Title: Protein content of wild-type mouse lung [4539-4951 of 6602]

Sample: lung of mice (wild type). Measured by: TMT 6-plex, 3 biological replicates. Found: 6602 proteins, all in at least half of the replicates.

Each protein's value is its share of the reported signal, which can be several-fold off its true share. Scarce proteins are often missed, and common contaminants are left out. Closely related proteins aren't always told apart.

Rank,Gene name,Protein name,Share (ppm)
4539,Yeats4,YEATS domain-containing protein 4,12
4540,Dnajb6,DnaJ homolog subfamily B member 6,12
4541,Serinc3,Serine incorporator 3,12
4542,Ctdspl,CTD small phosphatase-like protein,12
4543,Brix1,Ribosome biogenesis protein BRX1 homolog,12
4544,Q91Z58,Uncharacterized protein C6orf132 homolog,12
4545,Cyp2b19,Cytochrome P450 2B19,12
4546,Spa17,Sperm surface protein Sp17,12
4547,Gngt2,Guanine nucleotide-binding protein G(I)/G(S)/G(O) subunit gamma-T2,12
4548,Mark3,MAP/microtubule affinity-regulating kinase 3,12
4549,Sgf29,SAGA-associated factor 29,12
4550,Inppl1,"Phosphatidylinositol 3,4,5-trisphosphate 5-phosphatase 2",12
4551,Crtc3,CREB-regulated transcription coactivator 3,12
4552,Rhoj,Rho-related GTP-binding protein RhoJ,12
4553,Fxyd1,Phospholemman,12
4554,Dmtn,Dematin,12
4555,Arhgap12,Rho GTPase-activating protein 12,12
4556,Plxnb1,Plexin-B1,12
4557,Wdr47,WD repeat-containing protein 47,12
4558,Ddrgk1,DDRGK domain-containing protein 1,12
4559,Fuca2,Plasma alpha-L-fucosidase,12
4560,Snrpb,Small nuclear ribonucleoprotein-associated protein B,12
4561,Mpv17,Mitochondrial inner membrane protein Mpv17,12
4562,Rel,Proto-oncogene c-Rel,12
4563,Yipf6,Protein YIPF6,12
4564,Mocos,Molybdenum cofactor sulfurase,11
4565,Lsm14b,Protein LSM14 homolog B,11
4566,Ecscr,Endothelial cell-specific chemotaxis regulator,11
4567,Man1b1,"Endoplasmic reticulum mannosyl-oligosaccharide 1,2-alpha-mannosidase",11
4568,Mrpl4,Large ribosomal subunit protein uL4m,11
4569,Eef1d,Elongation factor 1-delta,11
4570,Cnot10,CCR4-NOT transcription complex subunit 10,11
4571,Frmd4b,FERM domain-containing protein 4B,11
4572,Aldh1a2,Retinal dehydrogenase 2,11
4573,Msrb2,"Methionine-R-sulfoxide reductase B2, mitochondrial",11
4574,Heatr5a,HEAT repeat-containing protein 5A,11
4575,H3c2,Histone H3.2,11
4576,Ripk3,Receptor-interacting serine/threonine-protein kinase 3,11
4577,Ccdc9,Coiled-coil domain-containing protein 9,11
4578,Scfd2,Sec1 family domain-containing protein 2,11
4579,Selenom,Selenoprotein M,11
4580,Kcmf1,E3 ubiquitin-protein ligase KCMF1,11
4581,Chd5,Chromodomain-helicase-DNA-binding protein 5,11
4582,Wdfy2,WD repeat and FYVE domain-containing protein 2,11
4583,Galt,Galactose-1-phosphate uridylyltransferase,11
4584,Sigirr,Single Ig IL-1-related receptor,11
4585,Smg6,Telomerase-binding protein EST1A,11
4586,Orai1,Calcium release-activated calcium channel protein 1,11
4587,Plcl1,Inactive phospholipase C-like protein 1,11
4588,Smarcd1,SWI/SNF-related matrix-associated actin-dependent regulator of chromatin subfamily D member 1,11
4589,Whr1,Winged helix repair factor 1,11
4590,Lrrc58,Leucine-rich repeat-containing protein 58,11
4591,Sipa1l2,Signal-induced proliferation-associated 1-like protein 2,11
4592,Nfx1,Transcriptional repressor NF-X1,11
4593,Afg2a,ATPase family gene 2 protein homolog A,11
4594,Cops7b,COP9 signalosome complex subunit 7b,11
4595,Tpp2,Tripeptidyl-peptidase 2,11
4596,Cd300lg,CMRF35-like molecule 9,11
4597,Gamt,Guanidinoacetate N-methyltransferase,11
4598,Habp4,Intracellular hyaluronan-binding protein 4,11
4599,Rars2,"Probable arginine--tRNA ligase, mitochondrial",11
4600,Pla2r1,Secretory phospholipase A2 receptor,11
4601,Usp16,Ubiquitin carboxyl-terminal hydrolase 16,11
4602,Trim12a,Tripartite motif-containing protein 12A,11
4603,Ptcd2,"Pentatricopeptide repeat-containing protein 2, mitochondrial",11
4604,Gpld1,Phosphatidylinositol-glycan-specific phospholipase D,11
4605,Tgs1,Trimethylguanosine synthase,11
4606,Dapk2,Death-associated protein kinase 2,11
4607,Coro2a,Coronin-2A,11
4608,Terf2,Telomeric repeat-binding factor 2,11
4609,Nop10,H/ACA ribonucleoprotein complex subunit 3,11
4610,Tcn2,Transcobalamin-2,11
4611,Atp6ap2,Renin receptor,11
4612,Nrm,Nurim,11
4613,Spry1,Protein sprouty homolog 1,11
4614,Rnf25,E3 ubiquitin-protein ligase RNF25,11
4615,Gp1bb,Platelet glycoprotein Ib beta chain,11
4616,Dcun1d2,DCN1-like protein 2,11
4617,Zdhhc5,Palmitoyltransferase ZDHHC5,11
4618,Cntln,Centlein,11
4619,Rint1,RAD50-interacting protein 1,11
4620,Pole3,DNA polymerase epsilon subunit 3,11
4621,Angptl4,Angiopoietin-related protein 4,11
4622,Dop1a,Protein DOP1A,11
4623,Gpx2,Glutathione peroxidase 2,11
4624,Prmt3,Protein arginine N-methyltransferase 3,11
4625,Synpo,Synaptopodin,11
4626,Tnk2,Activated CDC42 kinase 1,11
4627,Snip1,Smad nuclear-interacting protein 1,11
4628,N4bp3,NEDD4-binding protein 3,11
4629,Rnf2,E3 ubiquitin-protein ligase RING2,11
4630,Nfyb,Nuclear transcription factor Y subunit beta,11
4631,Rbm27,RNA-binding protein 27,11
4632,Alkbh3,Alpha-ketoglutarate-dependent dioxygenase alkB homolog 3,11
4633,Notch3,Neurogenic locus notch homolog protein 3,11
4634,Ttl,Tubulin--tyrosine ligase,11
4635,Tmem165,Putative divalent cation/proton antiporter TMEM165,11
4636,Cdkal1,Threonylcarbamoyladenosine tRNA methylthiotransferase,11
4637,Paqr4,Progestin and adipoQ receptor family member 4,11
4638,Grb14,Growth factor receptor-bound protein 14,11
4639,Nf2,Merlin,11
4640,Gfod2,Glucose-fructose oxidoreductase domain-containing protein 2,11
4641,Arf3,ADP-ribosylation factor 3,11
4642,Epn3,Epsin-3,11
4643,Rgl1,Ral guanine nucleotide dissociation stimulator-like 1,11
4644,Angpt1,Angiopoietin-1,11
4645,Pold1,DNA polymerase delta catalytic subunit,11
4646,Rpia,Ribose-5-phosphate isomerase,11
4647,Stk39,STE20/SPS1-related proline-alanine-rich protein kinase,11
4648,Krtcap2,Dolichyl-diphosphooligosaccharide--protein glycosyltransferase subunit KCP2,11
4649,Sting1,Stimulator of interferon genes protein,11
4650,Stap2,Signal-transducing adaptor protein 2,11
4651,Mrpl11,Large ribosomal subunit protein uL11m,11
4652,Dhfr,Dihydrofolate reductase,11
4653,Gpr107,Protein GPR107,11
4654,Steap4,Metalloreductase STEAP4,11
4655,Psmd4,26S proteasome non-ATPase regulatory subunit 4,11
4656,Ift80,Intraflagellar transport protein 80 homolog,11
4657,Casp2,Caspase-2,11
4658,Pelo,Protein pelota homolog,11
4659,Gprin3,G protein-regulated inducer of neurite outgrowth 3,11
4660,Ctr9,RNA polymerase-associated protein CTR9 homolog,11
4661,Sorcs2,VPS10 domain-containing receptor SorCS2,11
4662,Uvrag,UV radiation resistance-associated protein,11
4663,Phactr1,Phosphatase and actin regulator 1,11
4664,Gpkow,G-patch domain and KOW motifs-containing protein,11
4665,Clcn7,H(+)/Cl(-) exchange transporter 7,11
4666,Ctbs,Di-N-acetylchitobiase,11
4667,Flad1,FAD synthase,11
4668,Snx15,Sorting nexin-15,10
4669,Podn,Podocan,10
4670,Ercc3,General transcription and DNA repair factor IIH helicase/translocase subunit XPB,10
4671,Tigar,"Fructose-2,6-bisphosphatase TIGAR",10
4672,Afg1l,AFG1-like ATPase,10
4673,Znf593,Zinc finger protein 593,10
4674,Tbl1x,F-box-like/WD repeat-containing protein TBL1X,10
4675,Abcd2,ATP-binding cassette sub-family D member 2,10
4676,Cyren,Cell cycle regulator of non-homologous end joining,10
4677,Mkln1,Muskelin,10
4678,Ptma,Prothymosin alpha,10
4679,Lpcat2,Lysophosphatidylcholine acyltransferase 2,10
4680,Zbtb7a,Zinc finger and BTB domain-containing protein 7A,10
4681,Fchsd1,F-BAR and double SH3 domains protein 1,10
4682,Cactin,Splicing factor Cactin,10
4683,Rcbtb2,RCC1 and BTB domain-containing protein 2,10
4684,Acoxl,Acyl-coenzyme A oxidase-like protein,10
4685,Kif1b,Kinesin-like protein KIF1B,10
4686,Mrpl37,Large ribosomal subunit protein mL37,10
4687,Timm10b,Mitochondrial import inner membrane translocase subunit Tim10 B,10
4688,Reg3g,Regenerating islet-derived protein 3-gamma,10
4689,Mboat7,Membrane-bound acylglycerophosphatidylinositol O-acyltransferase MBOAT7,10
4690,Igfbp2,Insulin-like growth factor-binding protein 2,10
4691,Polr2d,DNA-directed RNA polymerase II subunit RPB4,10
4692,Rnpepl1,Aminopeptidase RNPEPL1,10
4693,Tmem163,Transmembrane protein 163,10
4694,Smarcad1,SWI/SNF-related matrix-associated actin-dependent regulator of chromatin subfamily A containing DEAD/H box 1,10
4695,Mtnd1,NADH-ubiquinone oxidoreductase chain 1,10
4696,Gna14,Guanine nucleotide-binding protein subunit alpha-14,10
4697,Slc29a1,Equilibrative nucleoside transporter 1,10
4698,Snx33,Sorting nexin-33,10
4699,Ndel1,Nuclear distribution protein nudE-like 1,10
4700,Ddx41,Probable ATP-dependent RNA helicase DDX41,10
4701,Borcs6,BLOC-1-related complex subunit 6,10
4702,Ndc1,Nucleoporin NDC1,10
4703,Gabarapl1,Gamma-aminobutyric acid receptor-associated protein-like 1,10
4704,Arhgap45,Rho GTPase-activating protein 45,10
4705,Rilpl2,RILP-like protein 2,10
4706,Npl,N-acetylneuraminate lyase,10
4707,Thoc6,THO complex subunit 6 homolog,10
4708,Tmem35a,Novel acetylcholine receptor chaperone,10
4709,Cluh,Clustered mitochondria protein homolog,10
4710,Mcl1,Induced myeloid leukemia cell differentiation protein Mcl-1 homolog,10
4711,Bag4,BAG family molecular chaperone regulator 4,10
4712,Capsl,Calcyphosin-like protein,10
4713,Taok2,Serine/threonine-protein kinase TAO2,10
4714,Mphosph6,M-phase phosphoprotein 6,10
4715,Mgp,Matrix Gla protein,10
4716,Poglut2,Protein O-glucosyltransferase 2,10
4717,Stard5,StAR-related lipid transfer protein 5,10
4718,Vrk3,Serine/threonine-protein kinase VRK3,9.9
4719,Tex10,Testis-expressed protein 10,9.9
4720,Abhd10,"Palmitoyl-protein thioesterase ABHD10, mitochondrial",9.9
4721,Ap4b1,AP-4 complex subunit beta-1,9.9
4722,Dennd5b,DENN domain-containing protein 5B,9.9
4723,P01631,Ig kappa chain V-II region 26-10,9.9
4724,Srr,Serine racemase,9.9
4725,Cnbp,CCHC-type zinc finger nucleic acid binding protein,9.9
4726,Hmgcs2,"Hydroxymethylglutaryl-CoA synthase, mitochondrial",9.9
4727,Ogfod1,Prolyl 3-hydroxylase OGFOD1,9.9
4728,Tp53rkb,EKC/KEOPS complex subunit Tp53rkb,9.9
4729,Cd79b,B-cell antigen receptor complex-associated protein beta chain,9.9
4730,Ptpn11,Tyrosine-protein phosphatase non-receptor type 11,9.9
4731,Tubal3,Tubulin alpha chain-like 3,9.8
4732,Tle3,Transducin-like enhancer protein 3,9.8
4733,Pkp4,Plakophilin-4,9.8
4734,Mrps14,Small ribosomal subunit protein uS14m,9.8
4735,Pum3,Pumilio homolog 3,9.8
4736,Zfand6,AN1-type zinc finger protein 6,9.8
4737,Trabd,TraB domain-containing protein,9.8
4738,Trim34a,E3 ubiquitin-protein ligase TRIM34A,9.8
4739,Taf5,Transcription initiation factor TFIID subunit 5,9.8
4740,Bola2,BolA-like protein 2,9.8
4741,Ptcd3,Small ribosomal subunit protein mS39,9.8
4742,Spats2l,SPATS2-like protein,9.8
4743,Qpctl,Glutaminyl-peptide cyclotransferase-like protein,9.7
4744,Pnpla7,Patatin-like phospholipase domain-containing protein 7,9.7
4745,Cd2bp2,CD2 antigen cytoplasmic tail-binding protein 2,9.7
4746,Atp9b,Probable phospholipid-transporting ATPase IIB,9.7
4747,Yars2,"Tyrosine--tRNA ligase, mitochondrial",9.7
4748,Ipo8,Importin-8,9.7
4749,Stard8,StAR-related lipid transfer protein 8,9.7
4750,Cyp51a1,Lanosterol 14-alpha demethylase,9.7
4751,Filip1,Filamin-A-interacting protein 1,9.7
4752,Mepce,7SK snRNA methylphosphate capping enzyme,9.7
4753,Tab1,TGF-beta-activated kinase 1 and MAP3K7-binding protein 1,9.7
4754,Nfkbia,NF-kappa-B inhibitor alpha,9.7
4755,Nop9,Nucleolar protein 9,9.7
4756,Nrp2,Neuropilin-2,9.6
4757,Ebp,"3-beta-hydroxysteroid-Delta(8),Delta(7)-isomerase",9.6
4758,Armh3,Armadillo-like helical domain-containing protein 3,9.6
4759,Asf1a,Histone chaperone ASF1A,9.6
4760,Uri1,Unconventional prefoldin RPB5 interactor,9.6
4761,Cdc42ep2,Cdc42 effector protein 2,9.6
4762,Msto1,Protein misato homolog 1,9.6
4763,Khdrbs3,"KH domain-containing, RNA-binding, signal transduction-associated protein 3",9.6
4764,Coq6,"Ubiquinone biosynthesis monooxygenase COQ6, mitochondrial",9.6
4765,Ajuba,LIM domain-containing protein ajuba,9.6
4766,Nfya,Nuclear transcription factor Y subunit alpha,9.6
4767,Idua,Alpha-L-iduronidase,9.6
4768,Pih1d1,PIH1 domain-containing protein 1,9.6
4769,Zc3hc1,Zinc finger C3HC-type protein 1,9.5
4770,Cox8a,"Cytochrome c oxidase subunit 8A, mitochondrial",9.5
4771,Atpaf1,ATP synthase mitochondrial F1 complex assembly factor 1,9.5
4772,Zhx2,Zinc fingers and homeoboxes protein 2,9.5
4773,Dffa,DNA fragmentation factor subunit alpha,9.5
4774,Mrpl48,Large ribosomal subunit protein mL48,9.5
4775,Hid1,Protein HID1,9.5
4776,Acsl3,Fatty acid CoA ligase Acsl3,9.5
4777,Selenoh,Selenoprotein H,9.5
4778,Eef2k,Eukaryotic elongation factor 2 kinase,9.5
4779,Tmem63a,Mechanosensitive cation channel TMEM63A,9.5
4780,H2ac21,Histone H2A type 2-B,9.5
4781,Mettl13,eEF1A lysine and N-terminal methyltransferase,9.5
4782,Ecsit,"Evolutionarily conserved signaling intermediate in Toll pathway, mitochondrial",9.5
4783,Ndufaf3,NADH dehydrogenase [ubiquinone] 1 alpha subcomplex assembly factor 3,9.5
4784,Ncoa2,Nuclear receptor coactivator 2,9.4
4785,Mtus1,Microtubule-associated tumor suppressor 1 homolog,9.4
4786,Fut8,"Alpha-(1,6)-fucosyltransferase",9.4
4787,Ctnnal1,Alpha-catulin,9.4
4788,Slco4c1,Solute carrier organic anion transporter family member 4C1,9.4
4789,Pus1,Pseudouridylate synthase 1 homolog,9.4
4790,Fam83h,Protein FAM83H,9.4
4791,Nos3,Nitric oxide synthase 3,9.4
4792,Fads1,Acyl-CoA (8-3)-desaturase,9.4
4793,Smap,Small acidic protein,9.4
4794,Exosc6,Exosome complex component MTR3,9.4
4795,Sbno1,Protein strawberry notch homolog 1,9.3
4796,Uprt,Uracil phosphoribosyltransferase homolog,9.3
4797,Pde12,"2',5'-phosphodiesterase 12",9.3
4798,Hspb6,Heat shock protein beta-6,9.3
4799,Amz1,Archaemetzincin-1,9.3
4800,Nup58,Nucleoporin p58/p45,9.3
4801,Plac9,Placenta-specific protein 9,9.3
4802,Gpatch1,G patch domain-containing protein 1,9.3
4803,Ptp4a2,Protein tyrosine phosphatase type IVA 2,9.3
4804,Exosc1,Exosome complex component CSL4,9.3
4805,Gimap1,GTPase IMAP family member 1,9.3
4806,Slc16a1,Monocarboxylate transporter 1,9.3
4807,Vps52,Vacuolar protein sorting-associated protein 52 homolog,9.3
4808,Slc27a3,Long-chain fatty acid transport protein 3,9.3
4809,Ppfibp1,Liprin-beta-1,9.3
4810,Osbpl3,Oxysterol-binding protein-related protein 3,9.2
4811,Trip4,Activating signal cointegrator 1,9.2
4812,Parvg,Gamma-parvin,9.2
4813,Lrrc41,Leucine-rich repeat-containing protein 41,9.2
4814,Xxylt1,Xyloside xylosyltransferase 1,9.2
4815,Akt1s1,Proline-rich AKT1 substrate 1,9.2
4816,Lyar,Cell growth-regulating nucleolar protein,9.2
4817,Ube2a,Ubiquitin-conjugating enzyme E2 A,9.1
4818,Yipf5,Protein YIPF5,9.1
4819,Stk11,Serine/threonine-protein kinase STK11,9.1
4820,C2cd2,C2 domain-containing protein 2,9.1
4821,Agr3,Anterior gradient protein 3,9.1
4822,Xiap,E3 ubiquitin-protein ligase XIAP,9.1
4823,Vill,Villin-like protein,9.1
4824,Rtf2,Replication termination factor 2,9.1
4825,Elmod2,ELMO domain-containing protein 2,9.1
4826,Rbp4,Retinol-binding protein 4,9.1
4827,Ly6a,Lymphocyte antigen 6A-2/6E-1,9.1
4828,Btk,Tyrosine-protein kinase BTK,9
4829,Irf8,Interferon regulatory factor 8,9
4830,Sema7a,Semaphorin-7A,9
4831,Acad11,Acyl-CoA dehydrogenase family member 11,9
4832,Rab38,Ras-related protein Rab-38,9
4833,Dpt,Dermatopontin,9
4834,Q3U6N9,UPF0488 protein C8orf33 homolog,9
4835,Anapc7,Anaphase-promoting complex subunit 7,9
4836,Zng1,Zinc-regulated GTPase metalloprotein activator 1,9
4837,Tars3,"Threonine--tRNA ligase 2, cytoplasmic",8.9
4838,Znf330,Zinc finger protein 330,8.9
4839,Slc25a22,Mitochondrial glutamate carrier 1,8.9
4840,Rem1,GTP-binding protein REM 1,8.9
4841,Aup1,Lipid droplet-regulating VLDL assembly factor AUP1,8.9
4842,Eef1akmt2,EEF1A lysine methyltransferase 2,8.9
4843,Dkk3,Dickkopf-related protein 3,8.9
4844,Fyn,Tyrosine-protein kinase Fyn,8.9
4845,Rnf14,E3 ubiquitin-protein ligase RNF14,8.9
4846,Prpf39,Pre-mRNA-processing factor 39,8.9
4847,Smcr8,Guanine nucleotide exchange protein SMCR8,8.9
4848,Rtkn,Rhotekin,8.9
4849,Qtrt1,Queuine tRNA-ribosyltransferase catalytic subunit 1,8.9
4850,Commd9,COMM domain-containing protein 9,8.9
4851,Tmem263,Transmembrane protein 263,8.9
4852,Mif4gd,MIF4G domain-containing protein,8.9
4853,Gle1,mRNA export factor GLE1,8.9
4854,Q8VE95,UPF0598 protein C8orf82 homolog,8.8
4855,Zfx,Zinc finger X-chromosomal protein,8.8
4856,Virma,Protein virilizer homolog,8.8
4857,Baz1a,Bromodomain adjacent to zinc finger domain protein 1A,8.8
4858,F8a1,40-kDa huntingtin-associated protein,8.8
4859,Raver2,Ribonucleoprotein PTB-binding 2,8.8
4860,Trappc2,Trafficking protein particle complex subunit 2,8.8
4861,Pdha2,"Pyruvate dehydrogenase E1 component subunit alpha, testis-specific form, mitochondrial",8.8
4862,Derl1,Derlin-1,8.8
4863,S1pr2,Sphingosine 1-phosphate receptor 2,8.8
4864,Mitd1,MIT domain-containing protein 1,8.8
4865,Naa16,"N-alpha-acetyltransferase 16, NatA auxiliary subunit",8.8
4866,Vav3,Guanine nucleotide exchange factor VAV3,8.8
4867,Zfyve27,Protrudin,8.7
4868,Daxx,Death domain-associated protein 6,8.7
4869,Herc2,E3 ubiquitin-protein ligase HERC2,8.7
4870,Dstyk,Dual serine/threonine and tyrosine protein kinase,8.7
4871,Sp1,Transcription factor Sp1,8.7
4872,Kiaa2013,Uncharacterized protein KIAA2013,8.7
4873,Pde4d,"3',5'-cyclic-AMP phosphodiesterase 4D",8.7
4874,Mon1b,Vacuolar fusion protein MON1 homolog B,8.7
4875,Acaa1b,"3-ketoacyl-CoA thiolase B, peroxisomal",8.7
4876,Insrr,Insulin receptor-related protein,8.7
4877,Mphosph8,M-phase phosphoprotein 8,8.7
4878,Ceacam1,Cell adhesion molecule CEACAM1,8.7
4879,Ctu1,Cytoplasmic tRNA 2-thiolation protein 1,8.7
4880,Hlcs,Biotin--protein ligase,8.6
4881,Abhd5,1-acylglycerol-3-phosphate O-acyltransferase ABHD5,8.6
4882,Znf830,Zinc finger protein 830,8.6
4883,Pus10,tRNA pseudouridine synthase Pus10,8.6
4884,Mtss2,Protein MTSS 2,8.6
4885,Pld2,Phospholipase D2,8.6
4886,Csnk1e,Casein kinase I isoform epsilon,8.6
4887,Fry,Protein furry homolog,8.5
4888,Gnl3,Guanine nucleotide-binding protein-like 3,8.5
4889,Grwd1,Glutamate-rich WD repeat-containing protein 1,8.5
4890,Dnttip2,Deoxynucleotidyltransferase terminal-interacting protein 2,8.5
4891,Srf,Serum response factor,8.5
4892,Zfyve19,Abscission/NoCut checkpoint regulator,8.5
4893,Mcur1,Mitochondrial calcium uniporter regulator 1,8.5
4894,Arl6ip4,ADP-ribosylation factor-like protein 6-interacting protein 4,8.5
4895,Hnrnpk,Heterogeneous nuclear ribonucleoprotein K,8.5
4896,Rnaseh2a,Ribonuclease H2 subunit A,8.5
4897,Mrpl39,Large ribosomal subunit protein mL39,8.5
4898,Timm29,Mitochondrial import inner membrane translocase subunit Tim29,8.5
4899,Slc2a4,"Solute carrier family 2, facilitated glucose transporter member 4",8.5
4900,Ciao3,Cytosolic iron-sulfur assembly component 3,8.4
4901,Mpdz,Multiple PDZ domain protein,8.4
4902,Mrpl47,Large ribosomal subunit protein uL29m,8.4
4903,Mrpl44,Large ribosomal subunit protein mL44,8.4
4904,Ints12,Integrator complex subunit 12,8.4
4905,Myl6,Myosin light polypeptide 6,8.4
4906,Birc2,Baculoviral IAP repeat-containing protein 2,8.4
4907,Rhbdf1,Inactive rhomboid protein 1,8.4
4908,Kiaa0513,Uncharacterized protein KIAA0513,8.4
4909,Mta3,Metastasis-associated protein MTA3,8.4
4910,Lratd1,Protein LRATD1,8.3
4911,Dffb,DNA fragmentation factor subunit beta,8.3
4912,Arf2,ADP-ribosylation factor 2,8.3
4913,Bcar3,Breast cancer anti-estrogen resistance protein 3 homolog,8.3
4914,Tie1,Tyrosine-protein kinase receptor Tie-1,8.3
4915,Arhgef38,Rho guanine nucleotide exchange factor 38,8.3
4916,Tmf1,TATA element modulatory factor,8.3
4917,Pxmp4,Peroxisomal membrane protein 4,8.3
4918,Paip2,Polyadenylate-binding protein-interacting protein 2,8.3
4919,Atrn,Attractin,8.3
4920,Tmem254,Transmembrane protein 254,8.3
4921,Nipa1,Magnesium transporter NIPA1,8.3
4922,Araf,Serine/threonine-protein kinase A-Raf,8.2
4923,Arfrp1,ADP-ribosylation factor-related protein 1,8.2
4924,Pelp1,"Proline-, glutamic acid- and leucine-rich protein 1",8.2
4925,Opa3,Optic atrophy 3 protein homolog,8.2
4926,Gpam,"Glycerol-3-phosphate acyltransferase 1, mitochondrial",8.2
4927,Actn3,Alpha-actinin-3,8.2
4928,Thg1l,Probable tRNA(His) guanylyltransferase,8.2
4929,Kpna6,Importin subunit alpha-7,8.2
4930,Rrp12,RRP12-like protein,8.2
4931,Mtr,Methionine synthase,8.2
4932,Phykpl,5-phosphohydroxy-L-lysine phospho-lyase,8.2
4933,Vangl1,Vang-like protein 1,8.2
4934,Timm17b,Mitochondrial import inner membrane translocase subunit Tim17-B,8.2
4935,Zc3h18,Zinc finger CCCH domain-containing protein 18,8.1
4936,Ssh1,Protein phosphatase Slingshot homolog 1,8.1
4937,Arf1,ADP-ribosylation factor 1,8.1
4938,Zmym2,Zinc finger MYM-type protein 2,8.1
4939,Dcp1a,mRNA-decapping enzyme 1A,8.1
4940,Arsa,Arylsulfatase A,8.1
4941,Rnf31,E3 ubiquitin-protein ligase RNF31,8.1
4942,Notch4,Neurogenic locus notch homolog protein 4,8.1
4943,Acta1,"Actin, alpha skeletal muscle",8.1
4944,Sfswap,"Splicing factor, suppressor of white-apricot homolog",8.1
4945,Egln1,Egl nine homolog 1,8.1
4946,Tgfb1,Transforming growth factor beta-1 proprotein,8.1
4947,Msantd2,Myb/SANT-like DNA-binding domain-containing protein 2,8.1
4948,Il1rap,Interleukin-1 receptor accessory protein,8.1
4949,Dcun1d5,DCN1-like protein 5,8.1
4950,Zfyve16,Zinc finger FYVE domain-containing protein 16,8.1
4951,Mff,Mitochondrial fission factor,8